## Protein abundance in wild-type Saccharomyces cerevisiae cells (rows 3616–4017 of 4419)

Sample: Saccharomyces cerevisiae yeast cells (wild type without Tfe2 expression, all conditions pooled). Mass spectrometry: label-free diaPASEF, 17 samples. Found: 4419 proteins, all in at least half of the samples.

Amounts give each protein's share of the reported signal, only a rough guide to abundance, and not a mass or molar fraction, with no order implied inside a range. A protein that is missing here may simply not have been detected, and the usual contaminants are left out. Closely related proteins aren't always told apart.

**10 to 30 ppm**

| Gene | Protein name |
| --- | --- |
| APP1 | Phosphatidate phosphatase APP1 |
| AVO1 | Target of rapamycin complex 2 subunit AVO1 |
| BUR2 | Protein BUR2 |
| CAF130 | Protein CAF130 |
| CDC13 | Cell division control protein 13 |
| CHK1 | Serine/threonine-protein kinase CHK1 |
| CHL1 | ATP-dependent DNA helicase CHL1 |
| CNB1 | Calcineurin subunit B |
| CPR2 | Peptidyl-prolyl cis-trans isomerase B |
| CSN9 | COP9 signalosome complex subunit 9 |
| CUS2 | Cold sensitive U2 snRNA suppressor 2 |
| CWC15 | Pre-mRNA-splicing factor CWC15 |
| DNA2 | DNA replication ATP-dependent helicase/nuclease DNA2 |
| DOT1 | Histone-lysine N-methyltransferase, H3 lysine-79 specific |
| ELG1 | Telomere length regulation protein ELG1 |
| EMA19 | Efficient mitochondria targeting-associated protein 19 |
| ERR3/ERR1/ERR2 | Enolase-related protein 3 |
| FIN1 | Filament protein FIN1 |
| FMP33 | Mitochondrial membrane protein FMP33 |
| FSH2 | Family of serine hydrolases 2 |
| GLG2 | Glycogenin-2 |
| GON7 | EKC/KEOPS complex subunit GON7 |
| GPI10 | GPI mannosyltransferase 3 |
| HAL1 | Halotolerance protein HAL1 |
| HDA3 | HDA1 complex subunit 3 |
| HIP1 | Histidine permease |
| IQG1 | Ras GTPase-activating-like protein IQG1 |
| IRE1 | Serine/threonine-protein kinase/endoribonuclease IRE1 |
| LST4 | Protein LST4 |
| MDM32 | Mitochondrial distribution and morphology protein 32 |
| MMM1 | Maintenance of mitochondrial morphology protein 1 |
| MRE11 | Double-strand break repair protein MRE11 |
| MUM2 | Protein MUM2 |
| NSE4 | Non-structural maintenance of chromosome element 4 |
| NUF2 | Kinetochore protein NUF2 |
| NUP53 | Nucleoporin NUP53 |
| PET117 | Protein PET117, mitochondrial |
| PGS1 | CDP-diacylglycerol--glycerol-3-phosphate 3-phosphatidyltransferase |
| PML39 | Pre-mRNA leakage protein 39 |
| PMT5 | Dolichyl-phosphate-mannose--protein mannosyltransferase 5 |
| PMT7 | Probable dolichyl-phosphate-mannose--protein mannosyltransferase 7 |
| PMU1 | Probable phosphoglycerate mutase PMU1 |
| POP7 | Ribonucleases P/MRP protein subunit POP7 |
| PRP46 | Pre-mRNA-splicing factor PRP46 |
| PRP6 | Pre-mRNA-splicing factor 6 |
| ROX1 | Repressor ROX1 |
| RRD1 | Serine/threonine-protein phosphatase 2A activator 1 |
| RRT8 | Outer spore wall protein RRT8 |
| RTT109 | Histone acetyltransferase RTT109 |
| RUD3 | GRIP domain-containing protein RUD3 |
| SAK1 | SNF1-activating kinase 1 |
| SAS5 | Something about silencing protein 5 |
| SCC4 | MAU2 chromatid cohesion factor homolog |
| SEN2 | tRNA-splicing endonuclease subunit SEN2 |
| SIZ1 | E3 SUMO-protein ligase SIZ1 |
| SKN7 | Transcription factor SKN7 |
| SLG1 | Protein SLG1 |
| SLN1 | Osmosensing histidine protein kinase SLN1 |
| SMC6 | Structural maintenance of chromosomes protein 6 |
| SMX3 | Small nuclear ribonucleoprotein F |
| SNC1 | Synaptobrevin homolog 1 |
| SSF2 | Ribosome biogenesis protein SSF2 |
| STE13 | Dipeptidyl aminopeptidase A |
| SWR1 | Helicase SWR1 |
| TRM10 | tRNA (guanine(9)-N1)-methyltransferase |
| TRR2 | Thioredoxin reductase 2, mitochondrial |
| UBP7 | Ubiquitin carboxyl-terminal hydrolase 7 |
| VHC1 | Vacuolar cation-chloride cotransporter 1 |
| VPS33 | Vacuolar protein sorting-associated protein 33 |
| VPS34 | Phosphatidylinositol 3-kinase VPS34 |
| VTC5 | Vacuole transporter chaperone complex subunit 5 |
| WSC2 | Cell wall integrity and stress response component 2 |
| YDL073W | UPF0592 protein YDL073W |
| YDR132C | Uncharacterized protein YDR132C |
| YER034W | Uncharacterized protein YER034W |
| YJL045W | Succinate dehydrogenase [ubiquinone] flavoprotein subunit 2, mitochondrial |
| YJL132W | Uncharacterized protein YJL132W |
| YJR098C | Uncharacterized protein YJR098C |
| YLR363W-A | Uncharacterized protein YLR363W-A |
| YMR1 | Phosphoinositide 3-phosphatase |
| YMR160W | Uncharacterized protein YMR160W |
| YOR238W | Uncharacterized protein YOR238W |
| YPL150W | Putative serine/threonine-protein kinase YPL150W |
| ZRG17 | Protein ZRG17 |
| ZRT3 | Zinc-regulated transporter 3 |

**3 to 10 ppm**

| Gene | Name |
| --- | --- |
| ADK2 | GTP:AMP phosphotransferase, mitochondrial |
| AEP3 | ATPase expression protein 3 |
| AIM25 | Altered inheritance rate of mitochondria protein 25 |
| ALK1 | Serine/threonine-protein kinase Haspin homolog ALK1 |
| AMS1 | Alpha-mannosidase |
| APC5 | Anaphase-promoting complex subunit 5 |
| APL3 | AP-2 complex subunit alpha |
| ARK1 | Actin-regulating kinase 1 |
| ARO80 | Transcriptional activator ARO80 |
| ART10 | Arrestin-related trafficking adapter 10 |
| ART5 | Arrestin-related trafficking adapter 5 |
| ASH1 | Transcriptional regulatory protein ASH1 |
| ASI1 | ERAD-associated E3 ubiquitin-protein ligase ASI1 |
| ASI2 | Protein ASI2 |
| ATG13 | Autophagy-related protein 13 |
| ATG15 | Putative lipase ATG15 |
| ATG39 | Autophagy-related protein 39 |
| ATG4 | Cysteine protease ATG4 |
| ATP19 | ATP synthase subunit K, mitochondrial |
| ATP22 | Mitochondrial translation factor ATP22 |
| AUR1 | Inositol phosphorylceramide synthase catalytic subunit AUR1 |
| BCD1 | Box C/D snoRNA protein 1 |
| BCK1 | Serine/threonine-protein kinase BCK1/SLK1/SSP31 |
| BCK2 | Protein BCK2 |
| BIK1 | Nuclear fusion protein BIK1 |
| BMT6 | 25S rRNA (uridine(2843)-N(3))-methyltransferase |
| BNI4 | Protein BNI4 |
| BNI5 | Bud neck protein 5 |
| BRE2 | COMPASS component BRE2 |
| BSC6 | Bypass of stop codon protein 6 |
| BTS1 | Geranylgeranyl pyrophosphate synthase BTS1 |
| BUD13 | Pre-mRNA-splicing factor CWC26 |
| CAB5 | Dephospho-CoA kinase CAB5 |
| CBF2 | Centromere DNA-binding protein complex CBF3 subunit A |
| CBP1 | Cytochrome B pre-mRNA-processing protein 1 |
| CCC2 | Copper-transporting ATPase |
| CCE1 | Cruciform cutting endonuclease 1, mitochondrial |
| CCH1 | Calcium-channel protein CCH1 |
| CCZ1 | Vacuolar fusion protein CCZ1 |
| CDC15 | Cell division control protein 15 |
| CDC23 | Anaphase-promoting complex subunit CDC23 |
| CDC4 | Cell division control protein 4 |
| CDC40 | Pre-mRNA-processing factor 17 |
| CHL4 | Inner kinetochore subunit CHL4 |
| CIN8 | Kinesin-like protein CIN8 |
| CLD1 | Cardiolipin-specific deacylase 1, mitochondrial |
| COG1 | Conserved oligomeric Golgi complex subunit 1 |
| COQ4 | Ubiquinone biosynthesis protein COQ4, mitochondrial |
| COS9 | Protein COS9 |
| COX18 | Cytochrome c oxidase assembly protein COX18, mitochondrial |
| CPR4 | Peptidyl-prolyl cis-trans isomerase CPR4 |
| CPT1 | Cholinephosphotransferase 1 |
| CRT10 | Protein CRT10 |
| CRZ1 | Transcriptional regulator CRZ1 |
| CSF1 | Protein CSF1 |
| CTI6 | Histone deacetylase complex subunit CTI6 |
| CTO1 | Cold tolerance protein 1 |
| CUL3 | Cullin-3 |
| CWC22 | Pre-mRNA-splicing factor CWC22 |
| CWC27 | Peptidyl-prolyl isomerase CWC27 |
| CYK3 | Cytokinesis protein 3 |
| DCG1 | Protein DCG1 |
| DCI1 | Delta(3,5)-Delta(2,4)-dienoyl-CoA isomerase |
| DCN1 | Defective in cullin neddylation protein 1 |
| DSF1/MAN2 | Mannitol dehydrogenase DSF1 |
| DSS4 | Protein DSS4 |
| DYN1 | Dynein heavy chain, cytoplasmic |
| EFM3 | Protein-lysine N-methyltransferase EFM3 |
| EKI1 | Ethanolamine kinase |
| ELM1 | Serine/threonine-protein kinase ELM1 |
| EMC3 | ER membrane protein complex subunit 3 |
| EMP46 | Protein EMP46 |
| ESA1 | Histone acetyltransferase ESA1 |
| ESL2 | EST/SMG-like protein 2 |
| ETP1 | RING finger protein ETP1 |
| EXO5 | Exonuclease V, mitochondrial |
| FKH2 | Fork head protein homolog 2 |
| FRE1 | Ferric/cupric reductase transmembrane component 1 |
| FRE7 | Ferric/cupric reductase transmembrane component 7 |
| FRE8 | Probable ferric reductase transmembrane component 8 |
| FRT1 | Protein HPH1 |
| FYV10 | GID complex subunit 9 |
| GFD2 | Good for full DBP5 activity protein 2 |
| GIC2 | GTPase-interacting component 2 |
| GTF1 | Glutamyl-tRNA(Gln) amidotransferase subunit F, mitochondrial |
| GUD1 | Probable guanine deaminase |
| GYP6 | GTPase-activating protein GYP6 |
| HAP3 | Transcriptional activator HAP3 |
| HAP5 | Transcriptional activator HAP5 |
| HEL1 | E3 ubiquitin-protein ligase HEL1 |
| HFI1 | SAGA complex subunit HFI1 |
| HIT1 | Protein HIT1 |
| HNT2 | Bis(5'-adenosyl)-triphosphatase |
| HOF1 | Cytokinesis protein 2 |
| HPC2 | Histone promoter control protein 2 |
| HRQ1 | ATP-dependent helicase HRQ1 |
| HSL1 | Probable serine/threonine-protein kinase HSL1 |
| HSU1 | Homocysteine/cysteine synthase |
| ICT1 | 1-acylglycerol-3-phosphate O-acyltransferase ICT1 |
| IES2 | Ino eighty subunit 2 |
| IFH1 | Protein IFH1 |
| IMA5 | Oligo-1,6-glucosidase IMA5 |
| INA17 | Inner membrane assembly complex subunit 17 |
| INA22 | Inner membrane assembly complex subunit 22 |
| INN1 | Ingression protein 1 |
| INP51 | Phosphatidylinositol 4,5-bisphosphate 5-phosphatase INP51 |
| IRC19 | Increased recombination centers protein 19 |
| IRC22 | Increased recombination centers protein 22 |
| IRC3 | Putative ATP-dependent helicase IRC3 |
| ISA2 | Iron-sulfur assembly protein 2 |
| JAC1 | J-type co-chaperone JAC1, mitochondrial |
| JNM1 | Nuclear migration protein JNM1 |
| KIP1 | Kinesin-like protein KIP1 |
| KIP3 | Kinesin-like protein KIP3 |
| KNS1 | Dual specificity protein kinase KNS1 |
| KXD1 | Biogenesis of lysosome-related organelles complex 1 subunit KXD1 |
| LAA2 | Clathrin adapter accessory protein LAA2 |
| LAG1 | Ceramide synthase LAG1 |
| LCD1 | DNA damage checkpoint protein LCD1 |
| LCL3 | Probable endonuclease LCL3 |
| LSB6 | Phosphatidylinositol 4-kinase LSB6 |
| LSM5 | LSM complex subunit LSM5 |
| LUC7 | Protein LUC7 |
| MED7 | Mediator of RNA polymerase II transcription subunit 7 |
| MEH1 | Protein MEH1 |
| MET1 | Uroporphyrinogen-III C-methyltransferase |
| MET31 | Transcriptional regulator MET31 |
| MFB1 | Mitochondrial F-box protein MFB1 |
| MGL2 | Monoacylglycerol lipase |
| MHF1 | Inner kinetochore subunit MHF1 |
| MIF2 | Inner kinetochore subunit MIF2 |
| MKC7 | Aspartic proteinase MKC7 |
| MKK2 | MAP kinase kinase MKK2/SSP33 |
| MNL1 | ER degradation-enhancing alpha-mannosidase-like protein 1 |
| MOD5 | tRNA dimethylallyltransferase |
| MPH1 | ATP-dependent DNA helicase MPH1 |
| MPP6 | M-phase phosphoprotein 6 homolog |
| MRX5 | MIOREX complex component 5 |
| MSB2 | Signaling mucin MSB2 |
| MSH3 | DNA mismatch repair protein MSH3 |
| MSN1 | Protein MSN1 |
| MSS1 | tRNA modification GTPase MSS1, mitochondrial |
| MTC2 | Maintenance of telomere capping protein 2 |
| MTC4 | Maintenance of telomere capping protein 4 |
| MTQ1 | Mitochondrial MRF1 N(5)-glutamine methyltransferase MTQ1 |
| MTQ2 | eRF1 methyltransferase catalytic subunit MTQ2 |
| MUS81 | Crossover junction endonuclease MUS81 |
| NAS2 | Probable 26S proteasome regulatory subunit p27 |
| NDD1 | Nuclear division defective protein 1 |
| NIS1 | Protein NIS1 |
| NKP1 | Inner kinetochore subunit NKP1 |
| NNF1 | Kinetochore-associated protein NNF1 |
| NNK1 | Nitrogen network kinase 1 |
| NPP1 | Ectonucleotide pyrophosphatase/phosphodiesterase 1 |
| NSE3 | Non-structural maintenance of chromosome element 3 |
| NSE5 | Non-structural maintenance of chromosome element 5 |
| NTC20 | Pre-mRNA-splicing factor NTC20 |
| NTG1 | Endonuclease III homolog 1 |
| NTH2 | Probable trehalase |
| OAF1 | Oleate-activated transcription factor 1 |
| OGG1 | N-glycosylase/DNA lyase |
| OKP1 | Inner kinetochore subunit OKP1 |
| OST6 | Dolichyl-diphosphooligosaccharide--protein glycosyltransferase subunit OST6 |
| OTU2 | OTU domain-containing protein 2 |
| OYE3 | NADPH dehydrogenase 3 |
| PAC11 | WD repeat-containing protein PAC11 |
| PET112 | Glutamyl-tRNA(Gln) amidotransferase subunit B, mitochondrial |
| PET309 | Mitochondrial COX1 translation regulator PET309 |
| PEX31 | Peroxisomal membrane protein PEX31 |
| PEX4 | Ubiquitin-conjugating enzyme E2-21 kDa |
| PFA3 | Palmitoyltransferase PFA3 |
| PGA1 | GPI mannosyltransferase 2 subunit PGA1 |
| PGD1 | Mediator of RNA polymerase II transcription subunit 3 |
| PHO11/PHO12 | Acid phosphatase PHO11 |
| PHO23 | Transcriptional regulatory protein PHO23 |
| PHO80 | PHO85 cyclin PHO80 |
| PHO87 | Inorganic phosphate transporter PHO87 |
| PIG2 | GSY2-interacting protein PIG2 |
| PKH3 | Serine/threonine-protein kinase PKH3 |
| PNG1 | Peptide-N(4)-(N-acetyl-beta-glucosaminyl)asparagine amidase |
| POP8 | Ribonucleases P/MRP protein subunit POP8 |
| PPH3 | Serine/threonine-protein phosphatase 4 catalytic subunit |
| PPS1 | Dual specificity protein phosphatase PPS1 |
| PRM8 | Pheromone-regulated membrane protein 8 |
| PRP11 | Pre-mRNA-splicing factor PRP11 |
| PRP42 | U1 small nuclear ribonucleoprotein component PRP42 |
| PSK2 | Serine/threonine-protein kinase PSK2 |
| PTP3 | Tyrosine-protein phosphatase 3 |
| PUS6 | tRNA pseudouridine(31) synthase |
| PUS9 | tRNA pseudouridine(32) synthase, mitochondrial |
| PUT4 | Proline-specific permease |
| PZF1 | Transcription factor IIIA |
| RAD14 | DNA repair protein RAD14 |
| RAD18 | Postreplication repair E3 ubiquitin-protein ligase RAD18 |
| RAD2 | DNA repair protein RAD2 |
| RAD52 | DNA repair and recombination protein RAD52 |
| RAD53 | Serine/threonine-protein kinase RAD53 |
| RAD57 | DNA repair protein RAD57 |
| RCN1 | Calcipressin-like protein |
| RER2 | Dehydrodolichyl diphosphate synthase complex subunit RER2 |
| RFA3 | Replication factor A protein 3 |
| RGD3 | Rho-GTPase-activating protein RGD3 |
| RGL1 | RHO1 GEF localizing protein 1 |
| RGT1 | Glucose transport transcription regulator RGT1 |
| RIC1 | Guanine nucleotide exchange factor subunit RIC1 |
| RIF1 | Telomere length regulator protein RIF1 |
| RIM8 | pH-response regulator protein palF/RIM8 |
| RKM3 | Ribosomal lysine N-methyltransferase 3 |
| RLF2 | Chromatin assembly factor 1 subunit A |
| RMP1 | Ribonuclease MRP protein subunit RMP1 |
| RRN3 | RNA polymerase I-specific transcription initiation factor RRN3 |
| RRN6 | RNA polymerase I-specific transcription initiation factor RRN6 |
| RSA3 | Ribosome assembly protein 3 |
| RTP1 | RNA polymerase II assembly factor RTP1 |
| SAD1 | Pre-mRNA-splicing factor SAD1 |
| SAS4 | Something about silencing protein 4 |
| SAY1 | Steryl acetyl hydrolase 1 |
| SDH6 | Succinate dehydrogenase assembly factor 1, mitochondrial |
| SFK1 | Protein SFK1 |
| SIF2 | SIR4-interacting protein SIF2 |
| SIR2 | NAD-dependent histone deacetylase SIR2 |
| SKI7 | Superkiller protein 7 |
| SLM2 | Phosphatidylinositol 4,5-bisphosphate-binding protein SLM2 |
| SLP1 | Uncharacterized protein SLP1 |
| SMC5 | Structural maintenance of chromosomes protein 5 |
| SMP3 | GPI mannosyltransferase 4 |
| SND1 | SRP-independent targeting protein 1 |
| SNG1 | Nitrosoguanidine resistance protein SNG1 |
| SNP1 | U1 small nuclear ribonucleoprotein 70 kDa homolog |
| SNT1 | Probable DNA-binding protein SNT1 |
| SNT2 | E3 ubiquitin-protein ligase SNT2 |
| SOV1 | Protein SOV1, mitochondrial |
| SPC105 | Outer kinetochore KNL1 complex subunit SPC105 |
| SPC42 | Spindle pole body component SPC42 |
| SPO73 | Sporulation-specific protein 73 |
| SPP381 | Pre-mRNA-splicing factor SPP381 |
| SPP41 | Protein SPP41 |
| SPT10 | Protein SPT10 |
| SPT20 | SAGA complex subunit SPT20 |
| SRB8 | Mediator of RNA polymerase II transcription subunit 12 |
| SRN2 | Protein SRN2 |
| SRO77 | Lethal(2) giant larvae protein homolog SRO77 |
| SSH4 | Protein SSH4 |
| SSK1 | Osmolarity two-component system protein SSK1 |
| SSK22 | Serine/threonine-protein kinase SSK22 |
| SST2 | Protein SST2 |
| STB4 | Probable transcriptional regulatory protein STB4 |
| STU1 | Protein STU1 |
| SWI5 | Transcriptional factor SWI5 |
| SYF1 | Pre-mRNA-splicing factor SYF1 |
| SYG1 | Protein SYG1 |
| TAH11 | Cell division cycle protein CDT1 |
| TDA9 | Probable transcription factor TDA9 |
| TEA1 | TY1 enhancer activator |
| TEC1 | Ty transcription activator TEC1 |
| TFB2 | General transcription and DNA repair factor IIH subunit TFB2 |
| TFC8 | Transcription factor tau 60 kDa subunit |
| TGL2 | Triacylglycerol lipase 2 |
| TGL5 | Triacylglycerol lipase 5 |
| TMA10 | Translation machinery-associated protein 10 |
| TMN3 | Transmembrane 9 superfamily member 3 |
| TOF1 | Topoisomerase 1-associated factor 1 |
| TPO5 | Polyamine transporter TPO5 |
| TPP1 | Polynucleotide 3'-phosphatase |
| TRK1 | High-affinity potassium transport protein |
| TRS33 | Trafficking protein particle complex subunit 33 |
| TTI1 | TEL2-interacting protein 1 |
| UBP8 | Ubiquitin carboxyl-terminal hydrolase 8 |
| UBP9 | Ubiquitin carboxyl-terminal hydrolase 9 |
| UGA3 | Transcriptional activator protein UGA3 |
| ULA1 | NEDD8-activating enzyme E1 regulatory subunit |
| ULS1 | ATP-dependent helicase ULS1 |
| UNG1 | Uracil-DNA glycosylase |
| UPF3 | Nonsense-mediated mRNA decay protein 3 |
| UPS1 | Protein UPS1, mitochondrial |
| UPS2 | Protein UPS2, mitochondrial |
| URA10 | Orotate phosphoribosyltransferase 2 |
| URN1 | Pre-mRNA-splicing factor URN1 |
| VBA4 | Vacuolar basic amino acid transporter 4 |
| VHS3 | Phosphopantothenoylcysteine decarboxylase subunit VHS3 |
| VID28 | GID complex subunit 5 |
| VIR1 | Protein virilizer |
| VTH1/VTH2 | VPS10 homolog 1 |
| VTS1 | RNA-binding protein VTS1 |
| YBP2 | YAP1-binding protein 2 |
| YBR071W | Uncharacterized protein YBR071W |
| YBR085C-A | Uncharacterized protein YBR085C-A |
| YBR138C | Uncharacterized protein YBR138C |
| YBR220C | Uncharacterized membrane protein YBR220C |
| YDL057W | Putative uncharacterized protein YDL057W |
| YDL180W | Uncharacterized membrane protein YDL180W |
| YDR109C | D-ribulokinase YDR109C |
| YDR444W | Putative lipase YDR444W |
| YDR514C | Uncharacterized protein YDR514C |
| YEA6 | Mitochondrial nicotinamide adenine dinucleotide transporter 2 |
| YFR018C | Uncharacterized protein YFR018C |
| YGR127W | Uncharacterized protein YGR127W |
| YHR131C | PH domain-containing protein YHR131C |
| YIA6 | Mitochondrial nicotinamide adenine dinucleotide transporter 1 |
| YIL055C | Uncharacterized protein YIL055C |
| YJL218W | Putative acetyltransferase YJL218W |
| YKL162C | Protein arginine methyltransferase NDUFAF7 homolog, mitochondrial |
| YKU70 | ATP-dependent DNA helicase II subunit 1 |
| YLR278C | Uncharacterized transcriptional regulatory protein YLR278C |
| YLR352W | F-box protein YLR352W |
| YLR413W | Cell membrane protein YLR413W |
| YML020W | Uncharacterized protein YML020W |
| YML037C | Uncharacterized protein YML037C |
| YMR114C | Abasic site processing protein YMR114C |
| YMR253C | Uncharacterized membrane protein YMR253C |
| YNL194C | Uncharacterized plasma membrane protein YNL194C |
| YOR020W-A | Uncharacterized protein YOR020W-A |
| YOR097C | Uncharacterized protein YOR097C |
| YPL077C | Uncharacterized protein YPL077C |
| YPL109C | ABC1 family protein YPL109C, mitochondrial |
| YPR084W | Uncharacterized protein YPR084W |
| YPR098C | Uncharacterized mitochondrial outer membrane protein YPR098C |